## MDH1 – Malate dehydrogenase, Equus caballus

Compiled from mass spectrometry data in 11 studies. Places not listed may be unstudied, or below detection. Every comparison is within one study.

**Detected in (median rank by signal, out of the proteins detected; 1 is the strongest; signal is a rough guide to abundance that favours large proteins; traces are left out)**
- left atrium [rank 7 of 3100 (3 studies, 2 to 64)]
- left ventricle [rank 32 of 3600 (2 studies, 7 to 56)]
- right atrium [rank 40 of 3900 (2 studies, 9 to 71)]
- right ventricle [rank 62 of 4600 (1 study)]
- articular cartilage [rank 83 of 3000 (1 study)]
- endometrium [rank 84 of 2000 (1 study)]
- common digital extensor tendon [rank 140 of 3800 (1 study)]
- superficial digital flexor tendon [rank 160 of 4600 (1 study)]
- deep digital flexor tendon [rank 180 of 3900 (1 study)]
- yolk sac fluid [rank 73 of 660 (1 study)]
- dental pulp [rank 130 of 880 (1 study)]
- seminal plasma [rank 150 of 550 (1 study)]
- uterine fluid [rank 210 of 360 (1 study)]
- myofibroblasts [rank 640 of 3200 (1 study)]

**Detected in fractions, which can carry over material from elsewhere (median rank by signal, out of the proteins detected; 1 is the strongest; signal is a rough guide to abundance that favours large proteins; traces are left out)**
- blood plasma, depleted of abundant proteins [rank 190 of 930 (1 study)]
- co-culture, culture medium [rank 170 of 600 (1 study)]